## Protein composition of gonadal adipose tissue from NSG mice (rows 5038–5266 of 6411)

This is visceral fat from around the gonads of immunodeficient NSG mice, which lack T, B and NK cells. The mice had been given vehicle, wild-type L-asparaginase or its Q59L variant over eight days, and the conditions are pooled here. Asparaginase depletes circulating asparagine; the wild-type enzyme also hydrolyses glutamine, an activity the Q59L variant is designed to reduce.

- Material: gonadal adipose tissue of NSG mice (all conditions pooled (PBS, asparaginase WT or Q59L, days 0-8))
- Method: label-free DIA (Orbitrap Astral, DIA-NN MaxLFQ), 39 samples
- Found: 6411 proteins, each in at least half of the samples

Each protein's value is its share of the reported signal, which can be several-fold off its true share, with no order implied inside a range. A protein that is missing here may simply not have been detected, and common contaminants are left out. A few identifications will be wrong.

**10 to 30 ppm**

| gene name | accession | protein |
| --- | --- | --- |
| Aftph | Q80WT5 | Aftiphilin |
| Alox5 | P48999 | Polyunsaturated fatty acid 5-lipoxygenase |
| Angptl2 | Q9R045 | Angiopoietin-related protein 2 |
| Ankmy2 | Q3TPE9 | Ankyrin repeat and MYND domain-containing protein 2 |
| Arhgap22 | Q8BL80 | Rho GTPase-activating protein 22 |
| Arhgef15 | Q5FWH6 | Rho guanine nucleotide exchange factor 15 |
| Arhgef18 | Q6P9R4 | Rho guanine nucleotide exchange factor 18 |
| Atg9a | Q68FE2 | Autophagy-related protein 9A |
| Atp11b | Q6DFW5 | Phospholipid-transporting ATPase IF |
| Atp7a | Q64430 | Copper-transporting ATPase 1 |
| Aup1 | P70295 | Lipid droplet-regulating VLDL assembly factor AUP1 |
| B3galt6 | Q91Z92 | Beta-1,3-galactosyltransferase 6 |
| Bad | Q61337 | Bcl2-associated agonist of cell death |
| Bcat1 | P24288 | Branched-chain-amino-acid aminotransferase, cytosolic |
| Birc2 | Q62210 | Baculoviral IAP repeat-containing protein 2 |
| Brd2 | Q7JJ13 | Bromodomain-containing protein 2 |
| Brd3 | Q8K2F0 | Bromodomain-containing protein 3 |
| Btf3l4 | Q9CQH7 | Transcription factor BTF3 homolog 4 |
| Bysl | O54825 | Bystin |
| Cadm1 | Q8R5M8 | Cell adhesion molecule 1 |
| Cap2 | Q9CYT6 | Adenylyl cyclase-associated protein 2 |
| Capn7 | Q9R1S8 | Calpain-7 |
| Casp12 | O08736 | Caspase-12 |
| Cblb | Q3TTA7 | E3 ubiquitin-protein ligase CBL-B |
| Ccdc186 | Q8C9S4 | Coiled-coil domain-containing protein 186 |
| Ccdc51 | Q3URS9 | Mitochondrial potassium channel |
| Ccdc86 | Q9JJ89 | Coiled-coil domain-containing protein 86 |
| Ccdc88a | Q5SNZ0 | Girdin |
| Cd163 | Q2VLH6 | Scavenger receptor cysteine-rich type 1 protein M130 |
| Cd84 | Q18PI6 | SLAM family member 5 |
| Cd9 | P40240 | CD9 antigen |
| Cdc123 | Q8CII2 | Translation initiation factor eIF2 assembly protein |
| Cemip2 | Q5FWI3 | Cell surface hyaluronidase |
| Cfap418 | Q3UJP5 | Cilia- and flagella-associated protein 418 |
| Clic6 | Q8BHB9 | Chloride intracellular channel protein 6 |
| Clmp | Q8R373 | CXADR-like membrane protein |
| Col5a2 | Q3U962 | Collagen alpha-2(V) chain |
| Cox16 | Q9CR63 | Cytochrome c oxidase assembly protein COX16 homolog, mitochondrial |
| Cox19 | Q8K0C8 | Cytochrome c oxidase assembly protein COX19 |
| Cst6 | Q9D1B1 | Cystatin E/M |
| Cwf19l1 | Q8CI33 | CWF19-like protein 1 |
| Dapk1 | Q80YE7 | Death-associated protein kinase 1 |
| Dcaf6 | Q9DC22 | DDB1- and CUL4-associated factor 6 |
| Ddx47 | Q9CWX9 | Probable ATP-dependent RNA helicase DDX47 |
| Dgkz | Q80UP3 | Diacylglycerol kinase zeta |
| Dock6 | Q8VDR9 | Dedicator of cytokinesis protein 6 |
| Dph1 | Q5NCQ5 | 2-(3-amino-3-carboxypropyl)histidine synthase subunit 1 |
| Dpysl5 | Q9EQF6 | Dihydropyrimidinase-related protein 5 |
| Eif4ebp2 | P70445 | Eukaryotic translation initiation factor 4E-binding protein 2 |
| Ero1b | Q8R2E9 | ERO1-like protein beta |
| F8a1 | Q00558 | 40-kDa huntingtin-associated protein |
| Fam98a | Q3TJZ6 | Protein FAM98A |
| Fkbp14 | P59024 | Peptidyl-prolyl cis-trans isomerase FKBP14 |
| Fnbp4 | Q6ZQ03 | Formin-binding protein 4 |
| Fstl1 | Q62356 | Follistatin-related protein 1 |
| Galnt1 | O08912 | Polypeptide N-acetylgalactosaminyltransferase 1 |
| Glmn | Q8BZM1 | Glomulin |
| Gnai3 | Q9DC51 | Guanine nucleotide-binding protein G(i) subunit alpha-3 |
| Gnl2 | Q99LH1 | Nucleolar GTP-binding protein 2 |
| Gpatch11 | Q3UFS4 | G patch domain-containing protein 11 |
| Grtp1 | Q9D3N8 | Growth hormone-regulated TBC protein 1 |
| Herc2 | Q4U2R1 | E3 ubiquitin-protein ligase HERC2 |
| Hmbox1 | Q8BJA3 | Homeobox-containing protein 1 |
| Hps3 | Q91VB4 | BLOC-2 complex member HPS3 |
| Htra1 | Q9R118 | Serine protease HTRA1 |
| Ift74 | Q8BKE9 | Intraflagellar transport protein 74 homolog |
| Ilkap | Q8R0F6 | Integrin-linked kinase-associated serine/threonine phosphatase 2C |
| Inpp5b | Q8K337 | Type II inositol 1,4,5-trisphosphate 5-phosphatase |
| Inpp5f | Q8CDA1 | Phosphatidylinositide phosphatase SAC2 |
| IntS13 | Q8QZV7 | Integrator complex subunit 13 |
| Ip6k1 | Q6PD10 | Inositol hexakisphosphate kinase 1 |
| Irak4 | Q8R4K2 | Interleukin-1 receptor-associated kinase 4 |
| Itgb3 | O54890 | Integrin beta-3 |
| Itpr3 | P70227 | Inositol 1,4,5-trisphosphate-gated calcium channel ITPR3 |
| Jmjd7 | P0C872 | Bifunctional peptidase and (3S)-lysyl hydroxylase Jmjd7 |
| Kank4 | Q6P9J5 | KN motif and ankyrin repeat domain-containing protein 4 |
| Kcnab2 | P62482 | Voltage-gated potassium channel subunit beta-2 |
| Klhl22 | Q99JN2 | Kelch-like protein 22 |
| Lipt1 | Q8VCM4 | Lipoyl amidotransferase LIPT1, mitochondrial |
| Lrrc8d | Q8BGR2 | Volume-regulated anion channel subunit LRRC8D |
| Lsg1 | Q3UM18 | Large subunit GTPase 1 homolog |
| Ltv1 | Q6NSQ7 | Protein LTV1 homolog |
| Mad2l1 | Q9Z1B5 | Mitotic spindle assembly checkpoint protein MAD2A |
| Maged1 | Q9QYH6 | Melanoma-associated antigen D1 |
| Magi3 | Q9EQJ9 | Membrane-associated guanylate kinase, WW and PDZ domain-containing protein 3 |
| Man2a2 | Q8BRK9 | Alpha-mannosidase 2x |
| Map3k7 | Q62073 | Mitogen-activated protein kinase kinase kinase 7 |
| Mapt | P10637 | Microtubule-associated protein tau |
| Mast4 | Q811L6 | Microtubule-associated serine/threonine-protein kinase 4 |
| Matn2 | O08746 | Matrilin-2 |
| Mblac1 | Q8BWY4 | Metallo-beta-lactamase domain-containing protein 1 |
| Mbnl2 | Q8C181 | Muscleblind-like protein 2 |
| Mcm4 | P49717 | DNA replication licensing factor MCM4 |
| Med1 | Q925J9 | Mediator of RNA polymerase II transcription subunit 1 |
| Meis1 | Q60954 | Homeobox protein Meis1 |
| Mettl13 | Q91YR5 | eEF1A lysine and N-terminal methyltransferase |
| Mff | Q6PCP5 | Mitochondrial fission factor |
| Minpp1 | Q9Z2L6 | Multiple inositol polyphosphate phosphatase 1 |
| Mrc2 | Q64449 | C-type mannose receptor 2 |
| Mroh1 | E0CZ22 | Maestro heat-like repeat-containing protein family member 1 |
| Mrpl17 | Q9D8P4 | Large ribosomal subunit protein bL17m |
| Mrpl20 | Q9CQL4 | Large ribosomal subunit protein bL20m |
| Mrps33 | Q9D2R8 | Small ribosomal subunit protein mS33 |
| Mtarc1 | Q9CW42 | Mitochondrial amidoxime-reducing component 1 |
| Mtmr12 | Q80TA6 | Myotubularin-related protein 12 |
| Myzap | Q3UIJ9 | Myocardial zonula adherens protein |
| Nanp | Q9CPT3 | N-acylneuraminate-9-phosphatase |
| Napsa | O09043 | Napsin-A |
| Ncoa7 | Q6DFV7 | Nuclear receptor coactivator 7 |
| Ncor2 | Q9WU42 | Nuclear receptor corepressor 2 |
| Ndufaf5 | A2APY7 | Arginine-hydroxylase NDUFAF5, mitochondrial |
| Nectin1 | Q9JKF6 | Nectin-1 |
| Nfxl1 | E9Q8I7 | Nuclear transcription factor, X-box binding-like 1 |
| Npr1 | P18293 | Atrial natriuretic peptide receptor 1 |
| Nub1 | P54729 | NEDD8 ultimate buster 1 |
| Nup188 | Q6ZQH8 | Nucleoporin NUP188 |
| Parl | Q5XJY4 | Presenilin-associated rhomboid-like protein, mitochondrial |
| Phaf1 | Q922R1 | Phagosome assembly factor 1 |
| Phf2 | Q9WTU0 | Lysine-specific demethylase PHF2 |
| Pi16 | Q9ET66 | Peptidase inhibitor 16 |
| Piezo1 | E2JF22 | Piezo-type mechanosensitive ion channel component 1 |
| Pigo | Q9JJI6 | GPI ethanolamine phosphate transferase 3, catalytic subunit |
| Pik3c2a | Q61194 | Phosphatidylinositol 4-phosphate 3-kinase C2 domain-containing subunit alpha |
| Pik3ca | P42337 | Phosphatidylinositol 4,5-bisphosphate 3-kinase catalytic subunit alpha isoform |
| Pikfyve | Q9Z1T6 | 1-phosphatidylinositol 3-phosphate 5-kinase |
| Pithd1 | Q8BWR2 | PITH domain-containing protein 1 |
| Pkd2 | O35245 | Polycystin-2 |
| Plcl2 | Q8K394 | Inactive phospholipase C-like protein 2 |
| Plekha5 | E9Q6H8 | Pleckstrin homology domain containing, family A member 5 |
| Plxna4 | Q80UG2 | Plexin-A4 |
| Pmm1 | O35621 | Phosphomannomutase 1 |
| Pold2 | O35654 | DNA polymerase delta subunit 2 |
| Pom121 | Q8K3Z9 | Nuclear envelope pore membrane protein POM 121 |
| Pop1 | Q8K205 | Processing of 1, ribonuclease P/MRP family, (S. cerevisiae) |
| Ppip5k1 | A2ARP1 | Inositol hexakisphosphate and diphosphoinositol-pentakisphosphate kinase 1 |
| Prkd1 | Q62101 | Serine/threonine-protein kinase D1 |
| Prkg1 | P0C605 | cGMP-dependent protein kinase 1 |
| Prpf38b | Q80SY5 | Pre-mRNA-splicing factor 38B |
| Prrc2b | Q7TPM1 | Protein PRRC2B |
| Ptpn13 | Q64512 | Tyrosine-protein phosphatase non-receptor type 13 |
| Ptpn14 | Q62130 | Tyrosine-protein phosphatase non-receptor type 14 |
| Ptprd | Q64487 | Receptor-type tyrosine-protein phosphatase delta |
| Pum2 | Q80U58 | Pumilio homolog 2 |
| Pum3 | Q8BKS9 | Pumilio homolog 3 |
| Pxk | Q8BX57 | PX domain-containing protein kinase-like protein |
| Rab11fip3 | Q8CHD8 | Rab11 family-interacting protein 3 |
| Rab43 | Q8CG50 | Ras-related protein Rab-43 |
| Rabgap1l | A6H6A9 | Rab GTPase-activating protein 1-like |
| Rae1 | Q8C570 | mRNA export factor |
| Rbm15 | Q0VBL3 | RNA-binding protein 15 |
| Rbm33 | Q9CXK9 | RNA-binding protein 33 |
| Rbm34 | Q8C5L7 | RNA-binding protein 34 |
| Recql | Q9Z129 | ATP-dependent DNA helicase Q1 |
| Rhag | Q9QUT0 | Ammonium transporter Rh type A |
| Robo4 | Q8C310 | Roundabout homolog 4 |
| Rogdi | Q3TDK6 | Protein rogdi homolog |
| Rpf2 | Q9JJ80 | Ribosome production factor 2 homolog |
| Rrp1b | Q91YK2 | Ribosomal RNA processing protein 1 homolog B |
| Samd4b | Q80XS6 | Protein Smaug homolog 2 |
| Scaf1 | Q5U4C3 | Splicing factor, arginine/serine-rich 19 |
| Selp | Q01102 | P-selectin |
| Slc20a2 | Q80UP8 | Sodium-dependent phosphate transporter 2 |
| Slc30a1 | Q60738 | Proton-coupled zinc antiporter SLC30A1 |
| Slc44a2 | Q8BY89 | Choline transporter-like protein 2 |
| Slc4a1ap | E9PX68 | Solute carrier family 4 (anion exchanger), member 1, adaptor protein |
| Slc7a6os | Q7TPE5 | Probable RNA polymerase II nuclear localization protein SLC7A6OS |
| Smarcc1 | P97496 | SWI/SNF complex subunit SMARCC1 |
| Smc2 | Q8CG48 | Structural maintenance of chromosomes protein 2 |
| Smpd4 | Q6ZPR5 | Sphingomyelin phosphodiesterase 4 |
| Smug1 | Q6P5C5 | Single-strand selective monofunctional uracil DNA glycosylase |
| Snx30 | Q8CE50 | Sorting nexin-30 |
| Sorl1 | O88307 | Sortilin-related receptor |
| Sos1 | Q62245 | Son of sevenless homolog 1 |
| Sting1 | Q3TBT3 | Stimulator of interferon genes protein |
| Stmn2 | P55821 | Stathmin-2 |
| Sumf1 | Q8R0F3 | Formylglycine-generating enzyme |
| Surf6 | P70279 | Surfeit locus protein 6 |
| Sympk | Q80X82 | Symplekin |
| Syngr1 | O55100 | Synaptogyrin-1 |
| Tars3 | Q8BLY2 | Threonine--tRNA ligase 2, cytoplasmic |
| Tbc1d22a | Q8R5A6 | TBC1 domain family member 22A |
| Tbc1d24 | Q3UUG6 | TBC1 domain family member 24 |
| Tbl1xr1 | Q8BHJ5 | F-box-like/WD repeat-containing protein TBL1XR1 |
| Tbxas1 | P36423 | Thromboxane-A synthase |
| Tdrd3 | Q91W18 | Tudor domain-containing protein 3 |
| Tdrkh | Q80VL1 | Tudor and KH domain-containing protein |
| Tfeb | Q9R210 | Transcription factor EB |
| Thoc7 | Q7TMY4 | THO complex subunit 7 homolog |
| Tifa | Q793I8 | TRAF-interacting protein with FHA domain-containing protein A |
| Timm29 | Q8BGX2 | Mitochondrial import inner membrane translocase subunit Tim29 |
| Tmem214 | Q8BM55 | Transmembrane protein 214 |
| Tmem222 | Q8BVA2 | Transmembrane protein 222 |
| Tpsb2 | P21845 | Tryptase beta-2 |
| Trim2 | Q9ESN6 | Tripartite motif-containing protein 2 |
| Trmt6 | Q8CE96 | tRNA (adenine(58)-N(1))-methyltransferase non-catalytic subunit TRM6 |
| Ttc5 | Q99LG4 | Tetratricopeptide repeat protein 5 |
| Ttc7a | Q8BGB2 | Tetratricopeptide repeat protein 7A |
| Tut7 | Q5BLK4 | Terminal uridylyltransferase 7 |
| Ube3b | Q9ES34 | Ubiquitin-protein ligase E3B |
| Ubp1 | Q811S7 | Upstream-binding protein 1 |
| Ubr2 | Q6WKZ8 | E3 ubiquitin-protein ligase UBR2 |
| Ubr5 | Q80TP3 | E3 ubiquitin-protein ligase UBR5 |
| Ubxn4 | Q8VCH8 | UBX domain-containing protein 4 |
| Uqcc2 | Q9CQY6 | Ubiquinol-cytochrome c reductase complex assembly factor 2 |
| Usp6nl | Q80XC3 | USP6 N-terminal-like protein |
| Uxt | Q9WTZ0 | Protein UXT |
| Vegfa | Q00731 | Vascular endothelial growth factor A, long form |
| Vit | Q8VHI5 | Vitrin |
| Vmac | Q8BP01 | Vimentin-type intermediate filament-associated coiled-coil protein |
| Vps26c | O35075 | Vacuolar protein sorting-associated protein 26C |
| Wdr20 | Q3UWE6 | WD repeat-containing protein 20 |
| Wdr55 | Q9CX97 | WD repeat-containing protein 55 |
| Wdr70 | Q3TWF6 | WD repeat-containing protein 70 |
| Wls | Q6DID7 | Protein wntless homolog |
| Wwox | Q91WL8 | WW domain-containing oxidoreductase |
| Xrcc4 | Q924T3 | DNA repair protein XRCC4 |
| Ythdf1 | P59326 | YTH domain-containing family protein 1 |
| Zc2hc1a | Q8BJH1 | Zinc finger C2HC domain-containing protein 1A |
| Zfyve16 | Q80U44 | Zinc finger FYVE domain-containing protein 16 |
| Zmynd8 | A2A484 | Zinc finger, MYND-type containing 8 |
| Zranb2 | Q9R020 | Zinc finger Ran-binding domain-containing protein 2 |

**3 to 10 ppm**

| symbol | accession | protein |
| --- | --- | --- |
| Arrdc1 | Q99KN1 | Arrestin domain-containing protein 1 |
| Gabpb2 | P81069 | GA-binding protein subunit beta-2 |
| Itpk1 | Q8BYN3 | Inositol-tetrakisphosphate 1-kinase |
| Katnal1 | Q8K0T4 | Katanin p60 ATPase-containing subunit A-like 1 |
| Ldlrap1 | Q8C142 | Low density lipoprotein receptor adapter protein 1 |
| Pcdh7 | A2RS43 | Protocadherin 7 |
| Shoc2 | O88520 | Leucine-rich repeat protein SHOC-2 |
| Ythdc1 | E9Q5K9 | YTH domain-containing protein 1 |